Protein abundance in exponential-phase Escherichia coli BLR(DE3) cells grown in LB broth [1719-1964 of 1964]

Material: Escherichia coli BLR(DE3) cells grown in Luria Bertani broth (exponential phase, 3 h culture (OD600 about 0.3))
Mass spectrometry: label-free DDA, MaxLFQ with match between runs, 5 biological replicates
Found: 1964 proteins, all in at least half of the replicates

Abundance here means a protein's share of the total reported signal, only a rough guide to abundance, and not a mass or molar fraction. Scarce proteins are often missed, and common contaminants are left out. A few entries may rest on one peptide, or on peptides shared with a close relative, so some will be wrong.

Transcriptional regulatory protein QseB (qseB) [P52076] | 17 ppm
Uncharacterized electron transport protein YkgF (ykgF) [P77536] | 17 ppm
Replication restart protein PriB (priB) [P07013] | 17 ppm
Aerobic glycerol-3-phosphate dehydrogenase (glpD) [P13035] | 17 ppm
Enterobactin synthase component E (entE) [P10378] | 16 ppm
5-oxoprolinase subunit C (pxpC) [P75745] | 16 ppm
UPF0283 membrane protein YcjF (ycjF) [P0A8R7] | 16 ppm
Thiol:disulfide interchange protein DsbG (dsbG) [P77202] | 16 ppm
Periplasmic protein CpxP (cpxP) [P0AE85] | 16 ppm
Sensor histidine kinase BtsS (btsS) [P0AD14] | 16 ppm
Putative selenoprotein YdfZ (ydfZ) [P64463] | 16 ppm
Acid stress protein IbaG (ibaG) [P0A9W6] | 16 ppm
Putative NAD(P)-binding protein YbjT (ybjT) [P75822] | 16 ppm
Flagellar hook-associated protein 3 (flgL) [P29744] | 16 ppm
Replication restart protein PriA (priA) [P17888] | 16 ppm
Cyanate hydratase (cynS) [P00816] | 15 ppm
DNA helicase IV (helD) [P15038] | 15 ppm
Uncharacterized protein YdhJ (ydhJ) [P76185] | 15 ppm
D-methionine transport system permease protein MetI (metI) [P31547] | 15 ppm
dTDP-glucose 4,6-dehydratase 2 (rffG) [P27830] | 15 ppm
Putative inactive ferrous iron permease EfeU (efeU) [P75901] | 15 ppm
DNA-binding transcriptional repressor YiaJ (yiaJ) [P37671] | 15 ppm
UPF0053 inner membrane protein YfjD (yfjD) [P37908] | 15 ppm
Uncharacterized protein YecR (yecR) [P76308] | 15 ppm
Probable iron export ATP-binding protein FetA (fetA) [P77279] | 15 ppm
tRNA 5-methylaminomethyl-2-thiouridine biosynthesis bifunctional protein MnmC (mnmC) [P77182] | 15 ppm
Glutathione-specific gamma-glutamylcyclotransferase (chaC) [P39163] | 15 ppm
Transcriptional regulatory protein ZraR (zraR) [P14375] | 15 ppm
Multiple antibiotic resistance protein MarR (marR) [P27245] | 15 ppm
L-fucose operon activator (fucR) [P0ACK8] | 15 ppm
Molybdenum cofactor guanylyltransferase (mobA) [P32173] | 15 ppm
Uncharacterized protein YphB (yphB) [P76584] | 15 ppm
Uncharacterized protein YbjS (ybjS) [P75821] | 14 ppm
Peptidyl-lysine N-acetyltransferase YjaB (yjaB) [P09163] | 14 ppm
N-acetylgalactosamine-specific phosphotransferase enzyme IIB component 2 (agaV) [P42904] | 14 ppm
Small heat shock protein IbpB (ibpB) [P0C058] | 14 ppm
4'-phosphopantetheinyl transferase AcpT (acpT) [P37623] | 14 ppm
UPF0178 protein YaiI (yaiI) [P0A8D3] | 14 ppm
Met repressor (metJ) [P0A8U6] | 14 ppm
Protein ElaB (elaB) [P0AEH5] | 14 ppm
Glutaminase 2 (glsA2) [P0A6W0] | 14 ppm
DNA polymerase III subunit delta (holA) [P28630] | 14 ppm
Bifunctional uridylyltransferase/uridylyl-removing enzyme (glnD) [P27249] | 14 ppm
HTH-type transcriptional regulator YqhC (yqhC) [Q46855] | 14 ppm
N-acetylmannosamine kinase (nanK) [P45425] | 14 ppm
UvrABC system protein C (uvrC) [P0A8G0] | 14 ppm
Lipoprotein NlpE (nlpE) [P40710] | 14 ppm
Protein MalY (malY) [P23256] | 14 ppm
Ferric enterobactin-binding periplasmic protein FepB (fepB) [P0AEL6] | 13 ppm
Tautomerase PptA (pptA) [P31992] | 13 ppm
Uncharacterized protein YciW (yciW) [P76035] | 13 ppm
Membrane-bound lytic murein transglycosylase C (mltC) [P0C066] | 13 ppm
Ribulokinase (araB) [P08204] | 13 ppm
Integration host factor subunit beta (ihfB) [P0A6Y1] | 13 ppm
Uncharacterized metal-dependent hydrolase YjjV (yjjV) [P39408] | 13 ppm
Proofreading thioesterase EntH (entH) [P0A8Y8] | 13 ppm
Sensory histidine kinase/phosphatase NtrB (glnL) [P0AFB5] | 13 ppm
Phosphotransferase IIC component GlvC (glvC) [P31452] | 13 ppm
5-keto-D-gluconate 5-reductase (idnO) [P0A9P9] | 13 ppm
Glutathione S-transferase YfcF (yfcF) [P77544] | 13 ppm
NADH-quinone oxidoreductase subunit H (nuoH) [P0AFD4] | 13 ppm
Ribosomal RNA large subunit methyltransferase F (rlmF) [P75782] | 12 ppm
Murein hydrolase activator NlpD (nlpD) [P0ADA3] | 12 ppm
Flagellar P-ring protein (flgI) [P0A6S3] | 12 ppm
Transcription elongation factor GreB (greB) [P30128] | 12 ppm
Divalent-cation tolerance protein CutA (cutA) [P69488] | 12 ppm
Putative uncharacterized protein YtfA (ytfA) [P39309] | 12 ppm
Dihydroneopterin triphosphate diphosphatase (nudB) [P0AFC0] | 12 ppm
ATP-dependent DNA helicase DinG (dinG) [P27296] | 12 ppm
Hydrogenase-2 operon protein HybE (hybE) [P0AAN1] | 12 ppm
Glc operon transcriptional activator (glcC) [P0ACL5] | 11 ppm
Uncharacterized protein YniB (yniB) [P76208] | 11 ppm
Endonuclease III (nth) [P0AB83] | 11 ppm
Uncharacterized protein YfhG (yfhG) [P0AD44] | 11 ppm
Type IV methyl-directed restriction enzyme EcoKMcrB subunit (mcrB) [P15005] | 11 ppm
Lipoprotein-releasing system transmembrane protein LolE (lolE) [P75958] | 11 ppm
Isochorismate synthase EntC (entC) [P0AEJ2] | 11 ppm
tRNA(Ile)-lysidine synthase (tilS) [P52097] | 11 ppm
Cyclic pyranopterin monophosphate synthase (moaC) [P0A738] | 11 ppm
Superoxide oxidase CybB (cybB) [P0ABE5] | 11 ppm
Large ribosomal subunit protein uL30 (rpmD) [P0AG51] | 11 ppm
Holliday junction branch migration complex subunit RuvA (ruvA) [P0A809] | 11 ppm
Probable alcohol dehydrogenase (yiaY) [P37686] | 11 ppm
Sulfur carrier protein TusA (tusA) [P0A890] | 11 ppm
Iron-sulfur cluster assembly protein SufD (sufD) [P77689] | 11 ppm
Holo-[acyl-carrier-protein] synthase (acpS) [P24224] | 11 ppm
Carbohydrate diacid regulator (cdaR) [P37047] | 11 ppm
Guanine deaminase (guaD) [P76641] | 11 ppm
Lipid A biosynthesis lauroyltransferase (lpxL) [P0ACV0] | 10 ppm
Isochorismate synthase MenF (menF) [P38051] | 10 ppm
Histidine/lysine/arginine/ornithine transport system permease protein HisQ (hisQ) [P52094] | 10 ppm
Sensor histidine kinase HprS (hprS) [P76339] | 10 ppm
Potassium binding protein Kbp (kbp) [P0ADE6] | 10 ppm
Ribosomal RNA small subunit methyltransferase D (rsmD) [P0ADX9] | 10 ppm
Acyl carrier protein phosphodiesterase (acpH) [P21515] | 10 ppm
Nucleoid occlusion factor SlmA (slmA) [P0C093] | 10 ppm
Regulatory protein AsnC (asnC) [P0ACI6] | 9.8 ppm
Ascorbate-specific PTS system EIIA component (ulaC) [P69820] | 9.8 ppm
Cation/acetate symporter ActP (actP) [P32705] | 9.8 ppm
Multiple stress resistance protein BhsA (bhsA) [P0AB40] | 9.4 ppm
Uncharacterized protein YbiJ (ybiJ) [P0AAX3] | 9.3 ppm
Bis(5'-nucleosyl)-tetraphosphatase [symmetrical] (apaH) [P05637] | 9.2 ppm
ATP-dependent DNA helicase RecQ (recQ) [P15043] | 9.2 ppm
Ubiquinone biosynthesis accessory factor UbiK (ubiK) [Q46868] | 9.1 ppm
Formate dehydrogenase-O iron-sulfur subunit (fdoH) [P0AAJ5] | 9.1 ppm
Glycolate oxidase iron-sulfur subunit (glcF) [P52074] | 9.1 ppm
Uncharacterized protein YbdF (ybdF) [P0AAT2] | 9 ppm
Fe(3+) dicitrate transport ATP-binding protein FecE (fecE) [P15031] | 9 ppm
HTH-type transcriptional regulator YjiE (yjiE) [P39376] | 9 ppm
Thermosensitive gluconokinase (idnK) [P39208] | 8.9 ppm
N-acetylneuraminate epimerase (nanM) [P39371] | 8.9 ppm
Release factor glutamine methyltransferase (prmC) [P0ACC1] | 8.9 ppm
Cell division protein FtsL (ftsL) [P0AEN4] | 8.9 ppm
Uncharacterized protein YebO (yebO) [P64499] | 8.6 ppm
Regulatory protein SoxS (soxS) [P0A9E2] | 8.5 ppm
Regulator of ribonuclease activity B (rraB) [P0AF90] | 8.5 ppm
DNA recombination protein RmuC (rmuC) [P0AG71] | 8.5 ppm
N-acetyl-gamma-glutamyl-phosphate reductase (argC) [P11446] | 8.3 ppm
tRNA 2-selenouridine synthase (selU) [P33667] | 8.3 ppm
Ribonucleoside-diphosphate reductase 2 subunit alpha (nrdE) [P39452] | 8.3 ppm
Replicative helicase loader DnaC (dnaC) [P0AEF0] | 8.2 ppm
Uncharacterized ABC transporter permease YbbP (ybbP) [P77504] | 8.2 ppm
Transcription antitermination protein RfaH (rfaH) [P0AFW0] | 8.1 ppm
Thiosulfate sulfurtransferase GlpE (glpE) [P0A6V5] | 8.1 ppm
Probable aminoglycoside efflux pump (acrD) [P24177] | 8 ppm
Uncharacterized protein YccU (yccU) [P75874] | 7.8 ppm
Uncharacterized protein YebY (yebY) [P64506] | 7.8 ppm
Uncharacterized protein YbaP (ybaP) [P77301] | 7.7 ppm
Uncharacterized protein YcjY (ycjY) [P76049] | 7.7 ppm
Uncharacterized lipoprotein YgdR (ygdR) [P65294] | 7.7 ppm
NADH-quinone oxidoreductase subunit N (nuoN) [P0AFF0] | 7.7 ppm
Inner membrane transport protein YajR (yajR) [P77726] | 7.6 ppm
tRNA-binding protein YgjH (ygjH) [P42589] | 7.6 ppm
2,3-diketo-L-gulonate reductase (dlgD) [P37672] | 7.3 ppm
Putative aliphatic sulfonates-binding protein (ssuA) [P75853] | 7.3 ppm
Arabinose operon regulatory protein (araC) [P0A9E0] | 7.2 ppm
TDP-N-acetylfucosamine:lipid II N-acetylfucosaminyltransferase (wecF) [P56258] | 7.1 ppm
Galactonate operon transcriptional repressor (dgoR) [P31460] | 7 ppm
Uncharacterized protein YeaO (yeaO) [P76243] | 7 ppm
DNA polymerase III subunit epsilon (dnaQ) [P03007] | 6.7 ppm
ATP-dependent DNA helicase RecG (recG) [P24230] | 6.5 ppm
Uncharacterized protein YgaM (ygaM) [P0ADQ7] | 6.5 ppm
Ditrans,polycis-undecaprenyl-diphosphate synthase ((2E,6E)-farnesyl-diphosphate specific) (ispU) [P60472] | 6.5 ppm
RNA 2',3'-cyclic phosphodiesterase (thpR) [P37025] | 6.5 ppm
Cell division protein YtfB (ytfB) [P39310] | 6.4 ppm
ATP-dependent Clp protease adapter protein ClpS (clpS) [P0A8Q6] | 6.4 ppm
Uncharacterized NAD(P)H oxidoreductase YcaK (ycaK) [P43340] | 6.3 ppm
Uncharacterized protein YacC (yacC) [P0AA95] | 6.3 ppm
DNA-binding protein Fis (fis) [P0A6R3] | 6.3 ppm
ABC transporter ATP-binding/permease protein YojI (yojI) [P33941] | 6.3 ppm
UPF0339 protein YegP (yegP) [P76402] | 6.3 ppm
UPF0294 protein YafD (yafD) [P0A8U2] | 6.3 ppm
Nicotinate-nucleotide--dimethylbenzimidazole phosphoribosyltransferase (cobT) [P36562] | 6.3 ppm
S-formylglutathione hydrolase FrmB (frmB) [P51025] | 6.3 ppm
5-hydroxyisourate hydrolase (hiuH) [P76341] | 6.1 ppm
Ascorbate-specific PTS system EIIB component (ulaB) [P69822] | 6 ppm
Signal transduction histidine-protein kinase BaeS (baeS) [P30847] | 6 ppm
2,3-dihydro-2,3-dihydroxybenzoate dehydrogenase (entA) [P15047] | 5.8 ppm
Sensor histidine kinase GlrK (glrK) [P52101] | 5.7 ppm
Iron(III) enterobactin esterase (fes) [P13039] | 5.6 ppm
UPF0053 inner membrane protein YoaE (yoaE) [P0AEC0] | 5.5 ppm
Allantoate amidohydrolase (allC) [P77425] | 5.5 ppm
5'-3' exoribonuclease Rnm (rnm) [P77766] | 5.5 ppm
Glycolate oxidase subunit GlcD (glcD) [P0AEP9] | 5.5 ppm
HTH-type transcriptional repressor ComR (comR) [P75952] | 5.4 ppm
2-amino-4-hydroxy-6-hydroxymethyldihydropteridine pyrophosphokinase (folK) [P26281] | 5.3 ppm
Sulfur carrier protein ThiS adenylyltransferase (thiF) [P30138] | 5.3 ppm
Signal transduction protein PmrD (pmrD) [P37590] | 5.3 ppm
CTP pyrophosphohydrolase (nudG) [P77788] | 5.2 ppm
Uncharacterized protein YoaF (yoaF) [P64493] | 5.2 ppm
Maltose regulon regulatory protein MalI (malI) [P18811] | 5.2 ppm
Biopolymer transport protein ExbD (exbD) [P0ABV2] | 5.1 ppm
Molybdopterin-synthase adenylyltransferase (moeB) [P12282] | 5.1 ppm
Sec-independent protein translocase protein TatC (tatC) [P69423] | 5.1 ppm
Autonomous glycyl radical cofactor (grcA) [P68066] | 5.1 ppm
Inner membrane protein YbbJ (ybbJ) [P0AAS3] | 5 ppm
Cell division activator CedA (cedA) [P0AE60] | 4.9 ppm
Glutamyl-tRNA reductase (hemA) [P0A6X1] | 4.8 ppm
Bifunctional protein TrpGD (trpGD) [P00904] | 4.7 ppm
Bifunctional NAD(P)H-hydrate repair enzyme Nnr (nnr) [P31806] | 4.7 ppm
UDP-3-O-(3-hydroxymyristoyl)glucosamine N-acyltransferase (lpxD) [P21645] | 4.5 ppm
Uncharacterized amino-acid ABC transporter ATP-binding protein YhdZ (yhdZ) [P45769] | 4.5 ppm
Uncharacterized protein YejA (yejA) [P33913] | 4.5 ppm
Small ribosomal subunit protein bS20 (rpsT) [P0A7U7] | 4.4 ppm
Hydrogenase maturation factor HypD (hypD) [P24192] | 4.4 ppm
Succinate dehydrogenase hydrophobic membrane anchor subunit (sdhD) [P0AC44] | 4.2 ppm
PKHD-type hydroxylase YbiX (ybiX) [P75779] | 4.1 ppm
Nitrate/nitrite sensor protein NarX (narX) [P0AFA2] | 4.1 ppm
Membrane-associated protein UidC (uidC) [Q47706] | 4.1 ppm
Phosphoribosylglycinamide formyltransferase (purN) [P08179] | 4 ppm
Bifunctional adenosylcobalamin biosynthesis protein CobU (cobU) [P0AE76] | 3.9 ppm
Phytase AppA (appA) [P07102] | 3.9 ppm
Adenine deaminase (ade) [P31441] | 3.8 ppm
Exodeoxyribonuclease 10 (exoX) [P0AEK0] | 3.7 ppm
Probable L,D-transpeptidase YcbB (ycbB) [P22525] | 3.7 ppm
HTH-type transcriptional regulator GgaR (ggaR) [P0ACM5] | 3.7 ppm
HTH-type transcriptional regulator AbgR (abgR) [P77744] | 3.7 ppm
Uncharacterized protein YhhM (yhhM) [P37615] | 3.7 ppm
C4-dicarboxylic acid transporter DauA (dauA) [P0AFR2] | 3.6 ppm
2-succinylbenzoate--CoA ligase (menE) [P37353] | 3.3 ppm
Endonuclease 8 (nei) [P50465] | 3.3 ppm
Sodium/glutamate symporter (gltS) [P0AER8] | 3.3 ppm
Ribonuclease I (rna) [P21338] | 3.3 ppm
Uncharacterized protein YhfK (yhfK) [P45537] | 3.2 ppm
Quinolinate synthase (nadA) [P11458] | 3.1 ppm
PTS system N-acetylmuramic acid-specific EIIBC component (murP) [P77272] | 3 ppm
Glycine betaine/proline betaine transport system permease protein ProW (proW) [P14176] | 3 ppm
Maltose O-acetyltransferase (maa) [P77791] | 2.9 ppm
Putative hydrolase fragment YghX (yghX) [Q7DFU6] | 2.7 ppm
Small ribosomal subunit protein uS17 (rpsQ) [P0AG63] | 2.7 ppm
Putative amino-acid ABC transporter-binding protein YhdW (yhdW) [P45766] | 2.6 ppm
Uncharacterized protein YhfZ (yhfZ) [P45552] | 2.6 ppm
UPF0716 protein FxsA (fxsA) [P37147] | 2.6 ppm
Protein-methionine-sulfoxide reductase catalytic subunit MsrP (msrP) [P76342] | 2.6 ppm
Uncharacterized protein YdiZ (ydiZ) [P64479] | 2.4 ppm
Uncharacterized HTH-type transcriptional regulator YfeR (yfeR) [P0ACR7] | 2.3 ppm
Uncharacterized sugar kinase YeiI (yeiI) [P33020] | 2.3 ppm
Protein AroM (aroM) [P0AE28] | 2.2 ppm
Anaerobic ribonucleoside-triphosphate reductase-activating protein (nrdG) [P0A9N8] | 2.2 ppm
Lipopolysaccharide assembly protein A (lapA) [P0ACV4] | 2.2 ppm
Uncharacterized protein YicN (yicN) [P0ADL3] | 2.1 ppm
Transcriptional regulatory protein DcuR (dcuR) [P0AD01] | 2.1 ppm
5-formyltetrahydrofolate cyclo-ligase (ygfA) [P0AC28] | 2 ppm
Sensor protein KdpD (kdpD) [P21865] | 1.9 ppm
Transcriptional activatory protein CaiF (caiF) [P0AE58] | 1.7 ppm
Anaerobic glycerol-3-phosphate dehydrogenase subunit A (glpA) [P0A9C0] | 1.7 ppm
Sulfofructose kinase (yihV) [P32143] | 1.7 ppm
DNA replication terminus site-binding protein (tus) [P16525] | 1.7 ppm
3-keto-L-gulonate-6-phosphate decarboxylase UlaD (ulaD) [P39304] | 1.6 ppm
DNA polymerase III subunit delta' (holB) [P28631] | 1.4 ppm
Phosphatidylglycerophosphatase B (pgpB) [P0A924] | 1.4 ppm
Biosynthetic peptidoglycan transglycosylase (mtgA) [P46022] | 1.4 ppm
Esterase YqiA (yqiA) [P0A8Z7] | 1.3 ppm
UPF0352 protein YejL (yejL) [P0AD24] | 1.3 ppm
Sialic acid transporter NanT (nanT) [P41036] | 1.2 ppm
Mlc titration factor A (mtfA) [P76346] | 1.2 ppm
5-oxoprolinase subunit A (pxpA) [P75746] | 1.2 ppm
Peptidoglycan glycosyltransferase MrdB (mrdB) [P0ABG7] | 1.1 ppm
Acidic protein MsyB (msyB) [P25738] | 1.1 ppm
HTH-type transcriptional regulator PunR (punR) [P0ACR2] | 0.97 ppm
Fructoselysine 6-phosphate deglycase (frlB) [P0AC00] | 0.94 ppm
Probable cyclic di-GMP phosphodiesterase PdeA (pdeA) [P23842] | 0.91 ppm
Phosphohistidine phosphatase SixA (sixA) [P76502] | 0.67 ppm
Anaerobic glycerol-3-phosphate dehydrogenase subunit B (glpB) [P13033] | 0.51 ppm
Osmotically-inducible putative lipoprotein OsmE (osmE) [P0ADB1] | 0.48 ppm
HTH-type transcriptional regulator SutR (sutR) [P77626] | 0.18 ppm